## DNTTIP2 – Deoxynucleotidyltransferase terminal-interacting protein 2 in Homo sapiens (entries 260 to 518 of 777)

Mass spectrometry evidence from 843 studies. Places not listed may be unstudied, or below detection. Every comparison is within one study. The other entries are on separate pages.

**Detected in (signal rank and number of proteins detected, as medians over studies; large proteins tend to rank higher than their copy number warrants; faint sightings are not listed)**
  MM.1S cells | no. 2200 of 5900 (7 studies, 1600 to 3200)
  HFFF-TERT fibroblasts | no. 2400 of 6900 (2 studies, 1700 to 3100)
  mobilized peripheral blood CD34+ cells | no. 2700 of 8300 (1 study)
  PC-3 and PC-3M cells | no. 1500 of 2600 (1 study)
  Jurkat cells | no. 2100 of 5000 (16 studies, middle half 1600 to 2400)
  AML blasts | no. 2300 of 5800 (2 studies, 2100 to 2400)
  HFFF-TERT fibroblasts (Homo sapiens with Vaccinia virus) | no. 2500 of 6900 (2 studies, 1700 to 3200)
  CHP-212 cells | no. 1300 of 1900 (1 study)
  hESC-derived organoids | no. 2500 of 7200 (1 study)
  cultured breast cell line | no. 2500 of 6900 (1 study)
  Panc-1 cells | no. 2400 of 6600 (5 studies, 1500 to 2800)
  PC-3 cells | no. 2500 of 6900 (7 studies, 1500 to 3400)
  neuroblastoma cells | no. 1900 of 3800 (1 study)
  peripheral blood leukocytes | no. 1900 of 4100 (1 study)
  GAMG cells | no. 2500 of 7000 (2 studies, 2100 to 3000)
  peripheral blood AML blasts | no. 2300 of 5500 (1 study)
  BLM cells | no. 2700 of 7700 (1 study)
  low-grade serous ovarian carcinoma cell lines | no. 2300 of 5500 (1 study)
  HEK293 Flp-In cells | no. 2800 of 8400 (1 study)
  breast | no. 2300 of 5900 (1 study)
  ChiPS4 cells | no. 1900 of 3900 (1 study)
  BJ-5ta cells | no. 2400 of 6400 (1 study)
  HepG2 cells | no. 2400 of 6200 (19 studies, middle half 1600 to 2700)
  JeKo-1 cells | no. 2300 of 5500 (1 study)
  BT-549 cells | no. 2600 of 7200 (2 studies, 2300 to 3000)
  induced neurons | no. 2500 of 6700 (4 studies, 1500 to 4600)
  iPSC-derived neurons | no. 2600 of 6900 (5 studies, 1800 to 5300)
  kidney organoids | no. 2000 of 4200 (1 study)
  AML cells | no. 2400 of 5800 (4 studies, 1300 to 2900)
  breast cell lines | no. 1500 of 2300 (1 study)
  HPNE cells | no. 2200 of 4900 (1 study)
  JHOC-5 cells | no. 2600 of 6900 (2 studies)
  iPSC-derived cardioids | no. 2100 of 4600 (1 study)
  LPS141 cells | no. 2600 of 6600 (1 study)
  HFFF2 cells | no. 2600 of 6700 (1 study)
  MM6 cells | no. 2400 of 5900 (1 study)
  Ewing sarcoma xenograft tumors (Homo sapiens with Mus musculus) | no. 2400 of 5600 (1 study)
  SK-HEP-1 cells | no. 1900 of 3600 (1 study)
  MelJuSo cells | no. 2300 of 5000 (2 studies, 1800 to 2800)
  activated CD4+ T cells | no. 1900 of 3400 (1 study)
  fibroblasts (Homo sapiens with human cytomegalovirus) | no. 2600 of 6600 (1 study)
  MFM223 and MDA-MB-231 cells | no. 2700 of 6900 (1 study)
  BE(2)-C cells | no. 2800 of 7400 (1 study)
  WM-266-4 cells | no. 1600 of 2500 (1 study)
  BT-474 cells | no. 2800 of 7700 (2 studies, 2400 to 3200)
  monocytes | no. 2000 of 3900 (1 study)
  WPMY-1 cells | no. 1800 of 3100 (1 study)
  CD4+CCR6+ T cells | no. 2300 of 5000 (1 study)
  N/TERT keratinocytes | no. 2200 of 4700 (1 study)
  MCF7 cells | no. 2600 of 6400 (17 studies, middle half 2000 to 2900)
  kidney tubular epithelial cells | no. 3100 of 9200 (1 study)
  C1R cells | no. 1500 of 2200 (1 study)
  LNCaP cells | no. 2600 of 6100 (6 studies, 1100 to 4300)
  BxPC-3 cells | no. 1900 of 3400 (2 studies)
  NT2-D1 cells | no. 2300 of 4800 (1 study)
  VCaP cells | no. 2600 of 6300 (2 studies, 2300 to 2900)
  cerebral organoids | no. 2700 of 6800 (5 studies, 2000 to 3900)
  breast tumor | no. 2200 of 4600 (1 study)
  OE33 cells | no. 2200 of 4600 (2 studies, 2200 to 2300)
  pericytes | no. 2700 of 6500 (1 study)
  AMO-1 cells | no. 2100 of 3900 (2 studies, 1700 to 2400)
  bladder cancer cell lines | no. 2300 of 4900 (1 study)
  HPAF-II cells | no. 2300 of 4900 (1 study)
  leukemic stem/progenitor cells | no. 3000 of 7800 (1 study)
  C-28/I2 cells | no. 2100 of 3800 (1 study)
  Hs 578T cells | no. 2500 of 5600 (2 studies, 2200 to 2800)
  bone marrow plasma cells | no. 2600 of 5900 (1 study)
  NIH:OVCAR-3 cells | no. 2400 of 4900 (1 study)
  CD8+ T cells | no. 1700 of 2600 (1 study)
  AGS cells | no. 2500 of 5300 (3 studies, 2200 to 2700)
  MV4-11 cells | no. 2800 of 6700 (5 studies, 1000 to 3200)
  Huh7 xenograft tumor (Homo sapiens with Mus musculus) | no. 2200 of 4400 (1 study)
  CD3+ T cells | no. 1900 of 3100 (1 study)
  SK-N-SH cells | no. 2000 of 3300 (1 study)
  THP-1 macrophages | no. 2500 of 5500 (5 studies, 1200 to 3400)
  Mast97 cells | no. 3200 of 8700 (1 study)
  ARPE-19 cells | no. 2800 of 6600 (2 studies, 2200 to 3400)
  induced regulatory T cells | no. 2000 of 3500 (1 study)
  metastatic pancreatic ductal adenocarcinoma tumor | no. 2900 of 7000 (1 study)
  LN-229 cells | no. 1800 of 2900 (1 study)
  iPSC-derived cardiomyocyte differentiation culture | no. 2300 of 4400 (1 study)
  lung microvascular endothelial cells | no. 2300 of 4600 (1 study)
  CD8+ CAR-T cells | no. 2700 of 6400 (1 study)
  HK-2 cells | no. 2300 of 4600 (2 studies, 1900 to 2800)
  iPSC-derived astrocytes (Homo sapiens with JC polyomavirus) | no. 3000 of 7600 (1 study)
  trophoblast stem cells | no. 2500 of 5200 (2 studies, 1600 to 3400)
  synovial fibroblasts | no. 2200 of 4100 (2 studies, 700 to 3700)
  pancreatic neuroendocrine neoplasm | no. 2900 of 7000 (1 study)
  glioblastoma stem cells | no. 1700 of 2500 (1 study)
  SUP-T1 cells | no. 1900 of 3100 (1 study)
  SK-N-SH cells (Homo sapiens with Japanese encephalitis virus) | no. 2000 of 3200 (1 study)
  NCI-H1975 cells | no. 2600 of 5500 (2 studies, 2100 to 3000)
  WM239A cells | no. 2900 of 7200 (1 study)
  HGEK-16 gingival keratinocytes | no. 1900 of 3100 (1 study)
  iPSC-derived microglia | no. 2800 of 6500 (1 study)
  NCI-H2030 cells | no. 2600 of 5600 (2 studies, 2400 to 2900)
  lung | no. 3500 of 9800 (2 studies, 3400 to 3600)
  lentoid bodies | no. 3300 of 8700 (1 study)
  H1299 cells | no. 3000 of 7300 (3 studies, 1900 to 5100)
  SK-N-SH cells (Homo sapiens with West Nile virus) | no. 2000 of 3200 (1 study)
  HepAD38 cells | no. 2300 of 4400 (1 study)
  ECRF24 cells | no. 2000 of 3300 (1 study)
  cancer-associated fibroblasts | no. 2900 of 6700 (2 studies, 2500 to 3400)
  C3A cells | no. 2100 of 3400 (1 study)
  IGROV1 cells | no. 2600 of 5200 (1 study)
  colon organoids | no. 3100 of 7500 (1 study)
  OVSAHO cells | no. 2500 of 5000 (1 study)
  NCI-H292 cells | no. 2800 of 6000 (1 study)
  neural progenitor cells | no. 3100 of 7300 (3 studies, 1800 to 3100)
  OMM2.5 cells | no. 2100 of 3400 (1 study)
  SF188 cells | no. 1900 of 2800 (1 study)
  SaOS-2 cells | no. 2700 of 5400 (2 studies, 1300 to 4000)
  P12-ICHIKAWA cells | no. 2100 of 3300 (1 study)
  A673 cells | no. 2800 of 5900 (2 studies, 2500 to 3000)
  HFFF-TERT fibroblasts (Homo sapiens with human cytomegalovirus) | no. 2800 of 5800 (1 study)
  NCI-H1650 cells | no. 2100 of 3300 (1 study)
  SQ20B cells | no. 2100 of 3200 (1 study)
  SNU-387 cells | no. 2900 of 6300 (2 studies, 2100 to 3700)
  H1975 cells | no. 2000 of 3000 (1 study)
  brainstem organoids | no. 2000 of 3000 (1 study)
  HGEK-16 gingival keratinocytes (Homo sapiens with Aggregatibacter aphrophilus with Aggregatibacter actinomycetemcomitans) | no. 2100 of 3300 (1 study)
  colorectal cancer organoids | no. 2900 of 6300 (2 studies, 1600 to 4300)
  NCI-H838 cells | no. 2100 of 3100 (1 study)
  iPSC-derived myoblasts | no. 2800 of 5700 (1 study)
  conventional CD4+ T cells | no. 2000 of 3000 (1 study)
  iPSC-derived cardiomyocytes | no. 3000 of 6400 (4 studies, 2200 to 4500)
  regulatory T cells | no. 2100 of 3100 (1 study)
  A1847 cells | no. 2500 of 4400 (1 study)
  umbilical vein endothelial cells | no. 2900 of 5900 (3 studies, 1200 to 3600)
  HLE-B3 cells | no. 2500 of 4600 (1 study)
  143B cells | no. 2500 of 4500 (1 study)
  astrocytes (Homo sapiens with Human immunodeficiency virus 1 with Severe acute respiratory syndrome coronavirus 2) | no. 2800 of 5600 (1 study)
  HCT-15 cells | no. 2900 of 5900 (2 studies, 2700 to 3100)
  SK-OV-3 cells | no. 2500 of 4400 (2 studies, 1800 to 3300)
  ACHN cells | no. 2200 of 3400 (1 study)
  dermal lymphatic endothelial cells | no. 2600 of 4600 (1 study)
  RPE1 cells | no. 2800 of 5100 (2 studies, 2400 to 3100)
  MOLT-16 cells | no. 2200 of 3400 (1 study)
  Ewing sarcoma cells | no. 3300 of 7300 (1 study)
  skin tumor | no. 3100 of 6500 (1 study)
  KM12L4a cells | no. 2900 of 5600 (1 study)
  CD34+ bone marrow cells | no. 2500 of 4100 (1 study)
  A549-ACE2 cells (Homo sapiens with Severe acute respiratory syndrome-related coronavirus) | no. 2900 of 5700 (1 study)
  CCRF-CEM cells | no. 2300 of 3600 (1 study)
  Caki-2 cells | no. 2200 of 3300 (1 study)
  mesangial cells | no. 3300 of 6800 (1 study)
  skin fibroblasts | no. 2800 of 4900 (4 studies, 2000 to 4800)
  skin-derived mast cells | no. 2500 of 4100 (1 study)
  astrocytes (Homo sapiens with Severe acute respiratory syndrome coronavirus 2) | no. 3000 of 5600 (1 study)
  DU145 cells | no. 3100 of 6200 (2 studies, 2800 to 3400)
  glioma stem cells | no. 3700 of 8500 (2 studies, 3300 to 4100)
  colorectal tumor | no. 3600 of 8000 (2 studies, 2900 to 4300)
  peripheral blood mononuclear cells | no. 3100 of 6100 (4 studies, 2200 to 3600)
  cholangiocytes | no. 3500 of 7500 (1 study)
  HFF-1 cells (Homo sapiens with Human betaherpesvirus 5) | no. 2900 of 5100 (1 study)
  lymphoma cell lines | no. 3900 of 9100 (1 study)
  oral squamous cell carcinoma | no. 2700 of 4600 (1 study)
  meibomian gland carcinoma cells | no. 2500 of 3800 (1 study)
  T47D cells | no. 3100 of 5900 (3 studies, 2500 to 3800)
  prostate cancer organoids | no. 3400 of 7100 (1 study)
  astrocytes | no. 3100 of 5600 (1 study)
  H4 cells | no. 3000 of 5100 (1 study)
  liver sinusoidal endothelial cells | no. 3400 of 6800 (1 study)
  pancreas | no. 3000 of 5400 (2 studies, 2600 to 3500)
  granulosa cells | no. 3000 of 5200 (2 studies)
  pancreatic tumor | no. 3800 of 8200 (2 studies, 3600 to 4000)
  PNT1A cells | no. 3100 of 5300 (1 study)
  valve interstitial cells | no. 3700 of 7600 (1 study)
  MRC-5 cells (Homo sapiens with Simian adenovirus Y25 with Severe acute respiratory syndrome coronavirus 2) | no. 3300 of 5900 (1 study)
  SiHa cells (Homo sapiens with Human papillomavirus type 16) | no. 2700 of 3900 (1 study)
  intestinal organoid monolayers (Homo sapiens with microbial community) | no. 3400 of 6300 (1 study)
  CaOV3 cells | no. 3100 of 5000 (1 study)
  ovarian tumor | no. 3600 of 6800 (2 studies, 3400 to 3800)
  brain endothelial cells | no. 4000 of 8500 (1 study)
  dermal fibroblasts | no. 3400 of 6200 (4 studies, 2600 to 5000)
  skeletal muscle | no. 3100 of 5100 (1 study)
  iPSC-derived retinal pigment epithelium | no. 3800 of 7600 (1 study)
  intermediate monocytes | no. 2800 of 4100 (1 study)
  keratinocytes | no. 2900 of 4300 (3 studies, 2200 to 3000)
  monocyte-derived macrophages | no. 3400 of 5800 (4 studies, 690 to 4100)
  neurons | no. 3400 of 5800 (1 study)
  H441 cells | no. 3900 of 7600 (3 studies, 920 to 4000)
  skin organoid epidermis | no. 3700 of 7100 (1 study)
  midbrain organoids | no. 3500 of 6300 (1 study)
  LGG275 astrocytoma cells | no. 3300 of 5300 (1 study)
  double-positive cells | no. 3400 of 5800 (1 study)
  KM12SM cells | no. 3700 of 6700 (1 study)
  A549 cells (Homo sapiens with Influenza B virus) | no. 3300 of 5300 (1 study)
  OECM-1 cells | no. 3700 of 6700 (1 study)
  aortic endothelial cells | no. 4200 of 8600 (1 study)
  HUVEC | no. 3900 of 7500 (4 studies, 2900 to 4100)
  HK-2 cells (Homo sapiens with Severe acute respiratory syndrome coronavirus 2) | no. 3000 of 4300 (1 study)
  brain microvascular endothelial cells | no. 3300 of 5300 (3 studies, 2700 to 3500)
  MRC-5 cells | no. 3500 of 5900 (1 study)
  kidney endothelial cells | no. 4200 of 8500 (1 study)
  pleura | no. 3400 of 5500 (1 study)
  iPSC-derived macrophages | no. 3900 of 7200 (2 studies, 3700 to 4100)
  KURAMOCHI cells | no. 3300 of 5100 (1 study)
  microglia | no. 3900 of 7200 (1 study)
  hepatic stellate cells | no. 3700 of 6400 (1 study)
  HFF-1 cells | no. 3900 of 7200 (2 studies, 3000 to 4900)
  BT40 cells | no. 3200 of 4600 (1 study)
  medulloblastoma | no. 4100 of 7700 (2 studies, 3200 to 5000)
  DKFZ-BT40 cells | no. 3500 of 5600 (1 study)
  aortic smooth muscle cells | no. 3400 of 5300 (1 study)
  stem cell-derived islets | no. 3200 of 4700 (1 study)
  lung endothelial cells | no. 4400 of 8500 (1 study)
  NCI-H660 cells | no. 4600 of 9500 (1 study)
  telencephalic organoids | no. 3700 of 5900 (1 study)
  iPSC-derived astrocytes | no. 4000 of 6900 (3 studies, 2700 to 4500)
  Capan-2 cells | no. 3400 of 4900 (1 study)
  DKFZ-BT66 cells | no. 3700 of 5700 (1 study)
  retinal pigment epithelium | no. 4100 of 7100 (1 study)
  choroid plexus organoids | no. 3900 of 6300 (1 study)
  iPSC-derived endothelial cells | no. 4100 of 6700 (1 study)
  cardiac endothelial cells | no. 4600 of 8400 (1 study)
  bronchial epithelial cells (Homo sapiens with Severe acute respiratory syndrome coronavirus 2) | no. 3700 of 5400 (1 study)
  endothelial colony forming cells | no. 4700 of 8300 (1 study)
  KM12C cells | no. 4200 of 6800 (1 study)
  neural stem cells | no. 4700 of 8400 (2 studies, 3400 to 6000)
  liver endothelial cells | no. 4800 of 8400 (1 study)
  iPSC-derived midbrain progenitor cells | no. 4300 of 6700 (1 study)
  testis | no. 4000 of 5700 (1 study)
  organotypic epidermis | no. 4300 of 6700 (1 study)
  mammary xenograft tumor (Homo sapiens with Mus musculus) | no. 4700 of 8100 (1 study)
  placenta barrier model | no. 4400 of 7000 (1 study)
  iPSC-derived dopaminergic neurons | no. 5000 of 8800 (1 study)
  patient-derived tumoroids | no. 4300 of 6600 (1 study)
  melanoma | no. 4600 of 7300 (1 study)
  blood outgrowth endothelial cells | no. 5000 of 8300 (1 study)
  medulloblastoma tumor | no. 5000 of 8300 (1 study)
  articular chondrocytes | no. 4900 of 7200 (1 study)

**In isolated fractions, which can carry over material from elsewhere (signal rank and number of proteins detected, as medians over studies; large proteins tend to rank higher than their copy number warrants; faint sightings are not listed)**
  HCT116 cells, nucleoli | no. 68 of 970 (1 study)
  Huh7 cells, nucleus | no. 150 of 4200 (1 study)
  H1299 cells, nuclear inclusions | no. 170 of 3300 (1 study)
  HEK293 cells, chromatin | no. 250 of 4500 (1 study)
  RPE1 cells, chromatin | no. 280 of 4600 (1 study)
  HCT116 cells, nucleus | no. 400 of 3500 (3 studies, 390 to 1000)
  U2OS cells, microtubule-enriched residue | no. 390 of 2800 (1 study)
  fibroblasts, nucleus | no. 610 of 6600 (1 study)
  fibroblasts, nucleus (Homo sapiens with Murine respirovirus) | no. 620 of 6600 (1 study)
  HEK293 cells, Sarkosyl-soluble fraction | no. 490 of 3300 (1 study)
  foreskin fibroblasts, nucleus | no. 600 of 4500 (1 study)
  MDA-MB-231 cells, nucleus | no. 640 of 4600 (1 study)
  HEK293 cells, polysome fractions 11-20 | no. 470 of 2300 (1 study)
  KBM-7 cells, chromatin | no. 570 of 3200 (1 study)
  HL-60 cells, nucleus | no. 380 of 1300 (1 study)
  naive pluripotent stem cells, chromatin | no. 840 of 5600 (1 study)
  iPSC-derived cardiac fibroblast matrix, decellularized extracellular matrix | no. 880 of 5700 (1 study)
  HEK293 cells, nucleoplasm | no. 690 of 3400 (1 study)
  U2OS cells, chromatin | no. 780 of 3600 (2 studies, 350 to 1200)
  HEK293F cells, nucleus | no. 990 of 5100 (1 study)
  SU-DHL-5 cells, chromatin | no. 890 of 3400 (1 study)
  HEK293T cells, microsomes | no. 1600 of 6400 (1 study)
  engineered vascular tissue, ECM-enriched extract (guanidine) | no. 1900 of 7800 (1 study)

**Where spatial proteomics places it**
  nucleus | U2OS cells, NCI-H1568 cells, NCI-H1975 cells, NCI-H2009 cells, NCI-H727 cells, Flp-In 293 cells, SGBS preadipocytes, iNeurons, CFBE41o- cells

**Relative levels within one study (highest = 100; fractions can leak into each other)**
  induced pluripotent stem cells 100, embryoid bodies 87, foreskin fibroblasts 49
  HEL92.1.7 cells 100, SIG-M5 cells 87, PLB-985 cells 82, OCI-AML5 cells 76, down to MM6 cells 37
  KYSE-270 cells 100, SU.86.86 cells 75, COR-L24 cells 21, TT cells 17